## Proteome of the KURAMOCHI versus CAOV3 human high-grade serous ovarian cancer cell lines (rows 1–223 of 2462)

KURAMOCHI and CAOV3 are human cell lines used as models of high-grade serous ovarian cancer. They were compared by label-free data-independent acquisition mass spectrometry of whole-cell lysates, with KURAMOCHI as the test line. KURAMOCHI was grown in RPMI and CAOV3 in DMEM, each with fetal bovine serum.

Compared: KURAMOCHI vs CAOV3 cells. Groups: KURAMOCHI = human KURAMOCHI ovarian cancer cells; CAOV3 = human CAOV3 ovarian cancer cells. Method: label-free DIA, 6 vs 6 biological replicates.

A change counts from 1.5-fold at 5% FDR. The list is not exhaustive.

Of 5139 proteins compared, 1202 were higher and 1260 lower in “KURAMOCHI” than in “CAOV3”.

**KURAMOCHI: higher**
gene name	fold change
BCAT1	150x
SELENBP1	41x
TAGLN	38x
IGFBP7	35x
MYL9	34x
S100A4	31x
KRAS	29x
DPP4	25x
CDH6	21x
DCDC2	20x
MX1	19x
RBP1	17x
AKAP12	17x
LAMC1	15x
CALD1	15x
DPYSL3	15x
TMEM65	14x
DCAF8	14x
BCAM	14x
ACTA2/ACTG2	13x
FKBP10	12x
GBP1	12x
MXRA7	11x
CRABP1	11x
CAPS	11x
PEA15	11x
GSTM3	11x
TPM1	11x
WLS	10x
EFNB1	10x
TNC	10x
NFIB	9.3x
NUBPL	9.2x
CSRP1	8.3x
SRR	7.9x
PBX1	7.9x
AGRN	7.7x
LAMB2	7.6x
THNSL1	7.6x
FABP3	7.5x
MSLN	7.5x
ECHDC1	7.4x
FN1	7.4x
CRIP2	7.2x
PREP	7.1x
CFL2	7x
NES	7x
MARCKS	6.9x
FOCAD	6.9x
BACC1	6.8x
MACROD1	6.7x
C1orf198	6.7x
MICALL2	6.6x
COL4A2	6.5x
PEX19	6.3x

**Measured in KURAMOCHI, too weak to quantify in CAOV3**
symbol	replicates detected
CRABP2	6/6
PTGS1	6/6
LMOD1	6/6
LPP	6/6
KLRG2	6/6
CCN2	6/6
S100A1	6/6
CA8	6/6
RABGAP1L	6/6
NPR3	6/6
CLU	6/6
CP	6/6
NAGA	6/6
SLC37A3	6/6
RASSF8	6/6
HSBP1	6/6
DACH1	6/6
THY1	6/6
PPID	6/6
TPPP3	6/6
PPOX	6/6
DNM3	6/6
ETFRF1	6/6
IL1RAP	6/6
XPO4	6/6
ABAT	6/6
CAVIN2	6/6
TLE1	6/6
RB1	6/6
SULF1	6/6
CRB2	6/6
PTPN14	6/6
NCALD	6/6
PLEKHG2	6/6
PGM5	6/6
HMGA2	6/6
BAZ1A	6/6
LYRM4	5/6
NME7	6/6
P3H2	5/6
FKBP11	6/6
BIRC2	6/6
CCDC50	6/6
FBN2	6/6
TENM4	6/6
RHPN1	5/6
CADM1	6/6
SOSTDC1	6/6
SEMA3C	6/6
PPP1R12B	6/6
NOL4L	6/6
ANKS1A	5/6
PDK1	6/6
SPATA20	6/6
C19orf12	6/6
KIF1B	6/6

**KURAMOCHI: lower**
gene	fold change
SQSTM1	47x
SFN	40x
ASNS	31x
CKMT1A	25x
NNMT	23x
SLC38A2	18x
VIRMA	17x
TAP2	16x
ICAM1	15x
RNF149	14x
NCEH1	14x
ELOVL5	12x
MUC1	12x
AIFM2	12x
HLA-C	12x
TGM2	12x
NDFIP1	11x
BID	11x
ISOC1	11x
BLK	11x
NQO1	10x
GCLC	10x
NXT2	9.7x
CNNM4	9.7x
SEPTIN6	9.2x
GLRX	9.2x
RALA	9x
ARHGEF10	8.8x
TRMT2A	8.8x
SLC7A5	8.5x
LRP10	8.3x
GNE	8.1x
OCLN	8.1x
L1CAM	8x
HLA-B	7.8x
SNX5	7.7x
SCARB1	7.7x
CEP131	7.7x
GRAMD2B	7.6x
S100A6	7.5x
CISD1	7.5x
YRDC	7.5x
NOP53	7.4x
CLDN3	7.3x
FTH1	7.3x
HTRA1	7.2x
MGST1	7x
MYH14	7x
CPT1A	6.9x
MAN2A1	6.8x
SLC3A2	6.8x
SLC35B2	6.8x
LGALS3	6.7x
CYP51A1	6.6x
KRT19	6.4x
SPINT2	6.4x

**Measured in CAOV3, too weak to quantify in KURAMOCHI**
gene	replicates detected
KRT7	6/6
PTGES	6/6
IL18	6/6
H1-3	6/6
ALPP	6/6
CRIP1	6/6
CPVL	6/6
TAOK3	6/6
CDH1	6/6
PYCARD	6/6
CT45A8/CT45A9/CT45A2	6/6
IMPA2	6/6
ANXA8/ANXA8L1	6/6
DMBT1	6/6
OPLAH	6/6
PRKAR2A	6/6
SLCO4A1	6/6
SDC1	6/6
SVIP	6/6
GSTT2/GSTT2B	6/6
FADS2	6/6
AK6	6/6
SPOCK2	6/6
PSMB9	6/6
PKP3	6/6
CD14	6/6
SLC35B1	6/6
ESRP1	6/6
SPINT1	6/6
CGAS	6/6
RBP7	6/6
SLC1A4	6/6
RAB25	6/6
CD74	6/6
TPBG	6/6
AMPH	6/6
HLA-H	6/6
HPCAL1	5/6
AQP5	6/6
ZNF114	6/6
ANPEP	6/6
PON3	6/6
HCK	6/6
F3	6/6
ACAA1	6/6
MPZL2	6/6
CD70	6/6
PRNP	6/6
SLC6A9	6/6
SECTM1	6/6
ALDH1L1/ALDH1L2	6/6
CDA	6/6
PLPP2	6/6
MCTP2	6/6
AVL9	6/6
STEAP3	5/6

Cytosolic branched-chain aminotransferase BCAT1 is far higher in KURAMOCHI, along with smooth-muscle-type proteins (transgelin, MYL9, caldesmon, ACTA2/ACTG2), and the Wilms tumour protein WT1 was detected only there. CAOV3 has more E-cadherin and keratin 7, which were detected only in CAOV3. It also has more of several antioxidant and NRF2-target proteins (SQSTM1, NQO1, GCLC, glutaredoxin-1) and of the ferroptosis suppressor AIFM2. Asparagine synthetase is also higher in CAOV3, which may partly reflect its asparagine-free DMEM medium.